## Arabidopsis thaliana P4H3 (Probable prolyl 4-hydroxylase 3) [Q9LN20]

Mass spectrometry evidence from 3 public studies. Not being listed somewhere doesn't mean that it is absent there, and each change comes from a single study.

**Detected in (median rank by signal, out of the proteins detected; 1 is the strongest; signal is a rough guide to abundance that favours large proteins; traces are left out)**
  dry seed	no. 1800 of 2800 (1 study)
  seed	no. 3000 of 7800 (1 study)

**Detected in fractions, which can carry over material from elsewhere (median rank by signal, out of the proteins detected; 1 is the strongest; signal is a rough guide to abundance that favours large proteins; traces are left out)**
  seed, monosomes	no. 1100 of 6300 (1 study)

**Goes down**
  imbibed (48 h) vs after-ripened seeds, monosomal fraction, in seeds of Arabidopsis thaliana accession Col-0: 9.4× (n=3)
  imbibed (48 h) vs after-ripened seeds, monosomal fraction, in seeds of Arabidopsis thaliana accession Cvi-0: 6× (n=3)